== Proteome of mouse quadriceps muscle at thermoneutrality (rows 1–472 of 3781) ==

Quadriceps muscle was taken from adult male C57BL/6J mice housed alone at 30 °C for three weeks, as the warm baseline of a cold-exposure study. Skeletal muscle contributes to cold defence by shivering and by non-shivering heat production.

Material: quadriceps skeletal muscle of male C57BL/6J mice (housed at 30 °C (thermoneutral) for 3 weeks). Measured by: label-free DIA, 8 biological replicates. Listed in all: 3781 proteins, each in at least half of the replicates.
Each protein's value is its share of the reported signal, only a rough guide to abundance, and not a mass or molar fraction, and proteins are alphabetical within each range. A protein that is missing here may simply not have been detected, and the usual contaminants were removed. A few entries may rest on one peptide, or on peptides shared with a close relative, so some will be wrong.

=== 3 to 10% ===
Actg2/Acta1
Atp2a1
Ckm/Ckb
Tpm1

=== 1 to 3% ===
Acta1
Aldoa
Atp2a2/Atp2a3/Atp2a1
Atp2a3/Atp2a1
Casq1
Eno1/Eno2/Eno3
Eno3
Gapdh
Myh3/Myh8/Myh4/…
Myh4
Myh7
Myh7b/Myh3/Myh8/…
Myh8/Myh4/Myh1
Myl1
Pgam2
Pvalb
Pygm
Slc25a4
Tnnc2
Tnni2
Tnnt3
Tpm2
Tpm3/Tpm1/Tpm2

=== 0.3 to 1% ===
Actn3
Ak1
Aldoc/Aldoa
Atp5f1a
Atp5f1b
Ca3
Ckmt2
Col1a1
Eno2/Eno3
Ldb3
Ldha
Ldhc/Ldha/Ldhb
Mb
Mdh1
Mdh2
Mybpc2
Myl6
Myoz1
Pgk1
Pkm
Pygb/Pygl/Pygm
Srl
Tpi1

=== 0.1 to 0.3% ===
Aco2
Actb/Actg1
Adss1
Ampd1
Ckmt1/Ckmt2
Col1a2
Cox5a
Des
Eef1a1/Eef1a2
Etfa
Fabp3
Fabp4
Got1
Got2
Gpd1
Gpi
H2az1/H2ax/H2az2/…
H2bc7/H2bc14/H2bc3/…
Hspa8
Lgals1
Mtco2
Myh1
Myl3
Myom1
Obscn
Park7
Pdlim5
Pdlim7
Pebp1
Pfkm
Pgk2/Pgk1
Pgm1
Pgm5
Plec
Rps27a/Uba52
Rtn2
Tnnt1/Tnnt3
Ttn
Vdac1

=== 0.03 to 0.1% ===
Acaa2
Acadl
Acadm
Acads
Acat1
Actn1/Actn2
Actn2
Actn4/Actn1/Actn2
Acyp2
Akr1b1
Ampd3/Ampd1
Anxa6
Apoa1
Apobec2
Asph
Atp1a2
Atp5f1c
Atp5f1d
Atp5me
Atp5mf
Atp5pd
Atp5pf
Atp5po
Bin1
Calm1/Calm2/Calm3
Capza1/Capza2
Capza2
Capzb
Ces1c/Ces1d
Cox4i1
Cox5b
Cox6b1
Cox6c
Cox7a1
Cox7c
Cryab
Cs
Cyc1
Cycs
Cyct/Cycs
Dbi
Dcn
Dlat
Dld
Dlst
Eef1a2
Eef2
Eif5a
Etfb
Fh
Fhl1
Flna
Flnc
Gatd3
Gstm1/Gstm2/Gstm3/…
Gstp1
H1-2
H1-4
H3c1/H3c2
H4c1
Hadh
Hadha
Hadhb
Hint1
Hist2h2aa1/H2ac15
Hpx
Hsp90aa1/Hsp90ab1
Hsp90ab1
Hsp90b1/Hsp90ab1
Hspa1b/Hspa8/Hspa1a
Hspa1l/Hspa2/Hspa1b/…
Hspa2/Hspa8
Hspa9
Hspb1
Hspb6
Hspd1
Hspe1
Idh1/Idh2
Idh2
Idh3a
Ighg1
Klhl41
Ksr2
Lum
Mif
Mybpc3/Mybpc2
Mybph
Myl2
Myl4/Myl3
Myot
Ndrg2
Ndufa13
Ndufa4
Ndufb10
Ndufs3
Ndufs4
Ndufs8
Ndufv2
Nefl/Nefm/Nefh/…
Nme1/Nme2
Nme2
Padi2
Pdha1
Pdhb
Pdlim3
Pfkl/Pfkm
Phka1
Pmpcb/Uqcrc1
Ppfia3
Ppia
Prdx1
Prdx3
Prdx4
Prdx5
Prph/Vim/Des/…
Pygl/Pygm
Rtn4
Ryr1
Sdhb
Sepsecs
Serpina1a/Serpina1b/Serpina1c/…
Serpina3k/Serpina3m
Sfn/Ywhag/Ywhae/…
Slc25a12
Slc25a3
Sod1
Sod2
Sucla2
Suclg1
Synpo2
Tf
Tmem109
Trdn
Ttr
Tuba1a
Tuba4a/Tuba8
Tubb4b/Tubb5/Tubb2a/…
Tufm
Ube2v1/Ube2v2
Ugp2
Uqcrb
Uqcrc1
Uqcrc2
Uqcrfs1
Uqcrh
Uqcrq
Vapb/Vapa
Vdac3
Vim/Des

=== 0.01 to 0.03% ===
Abtb1
Acadvl
Acp1
Acsl1
Acsl6
Akr1b7/Akr1b8
Aldh2
Aldh6a1
Ank1
Anxa2
Anxa5
Apoa2
Apoo
Arhgdia
Arl6ip5
Asb6
Aspn
Atox1
Atp1b1
Atp5mc2/Atp5mc3/Atp5mc1
Atp5mk
Atp5pb
Bag3
Banf1
Bpgm
Bsg
C1qbp
Cacna1s
Cacna2d1
Cacnb1
Cacnb4/Cacnb1
Calr
Camk2a
Camk2g
Cand2
Cav1/Cav3
Cavin1
Cct8
Cdh13
Cdv3
Cfl1/Cfl2
Cfl2
Chchd3
Cisd1
Col3a1
Col6a1
Col6a2
Coq9
Cox6a2
Cox7b
Cpt1b
Crip1
Csrp3
Ctsd
Dbp/Hlf
Decr1
Dmd
Dnm1l
Echs1
Eci1
Eef1b/Eef1d
Eef1d
Eef1g
Eftud2/Eef2
Ehd2
Elob
Exoc4
Ezr/Msn/Rdx
Fam193b
Fasn
Fbn1
Fhl3
Fitm1
Fkbp1a
Fkbp3
Flnb/Flnc
Fmod
Fth1
Fundc2
Fxyd1
Gdi1/Gdi2
Gdi2
Glo1
Glrx
Gnai2
Gpd2
Grhpr
Gyg1
Gys1
H1-0
Hhatl
Hnrnpa2b1
Hsd17b10
Hspa5
Hspb2
Idh3g
Immt
Ipo7
Itgb1
Ivd
Jph1
Jph2
Jsrp1
Kif4
Kras
Kyat1
Lama2
Ldhb
Lmna
Lrrk1
Lypla1
Macrod1
Map2k6
Mbp
Mpc2
Mpz
Mrps18b
Mtatp8
Mtco1
Mylk2
Myoz3
Naca
Ndufa10
Ndufa2
Ndufa3
Ndufa5
Ndufa7
Ndufa8
Ndufab1
Ndufb11
Ndufb2
Ndufb4
Ndufb5
Ndufb7
Ndufb8
Ndufc2
Ndufs1
Ndufs2
Ndufs5
Ndufs6
Ndufs7
Ndufv1
Nebl
Nfat5
Nipsnap2
Noc3l
Nup85
Nutf2
Ogdh
Ogn
Ola1
Oxct1
P4hb
Pcbp1
Pcmt1
Pdk2
Pfn1
Pgam5
Pgp
Phb1
Phkb
Phkg1
Phpt1
Ppp2r1a
Prdx2
Prdx6
Prelp
Prr33
Psap
Psmc3
Pzp
Qdpr
Rab8a/Rab10/Rab8b/…
Rasal3
Rb1cc1
Recql5
Reep5
Rnh1
Rpl23a
Rpl27a
Rpl4
Rpl6
Rplp2
Rps21
Rps28
Rps3
Rps4x
Rps6
Rps8
Rpsa
S100a6
Samm50
Sar1b
Sdha
Sdhc
Selenbp1
Serpina1b
Serpina1d
Serpina1e
Serpinb6
Sh3bgr
Skp1
Slc25a11
Slc25a5
Smyd1
Snap23
Snta1
Spr
Stac3
Stip1
Synm
Sypl2
Tcap
Timm13
Tmem38a
Tmod1
Tmod4
Tpt1
Trim72
Tuba8
Tubb5/Tubb2a/Tubb2b/…
Txn
Uba1
Ube2l3
Ube2n
Uqcr10
Vapa
Vcp
Vdac2
Wdr1
Ybx1/Ybx3/Ybx2
Ywhae
Ywhag
Ywhaz

The most abundant proteins are contractile and calcium-handling components typical of fast-twitch fibres: myosin heavy chain 4 (type IIb), fast troponins, parvalbumin and the SERCA1 calcium pump. Glycolytic enzymes such as aldolase A, GAPDH, beta-enolase and muscle phosphorylase are also high.